PC 18:4_16:0

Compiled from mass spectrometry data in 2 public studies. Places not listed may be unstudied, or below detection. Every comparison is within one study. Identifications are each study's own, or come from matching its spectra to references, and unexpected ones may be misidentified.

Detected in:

* skeletal muscle (Danio rerio) [1 study]
* superior frontal grey matter (Homo sapiens) [1 study]
* superior frontal white matter (Homo sapiens) [1 study]
* superior parietal grey matter (Homo sapiens) [1 study]
* superior parietal white matter (Homo sapiens) [1 study]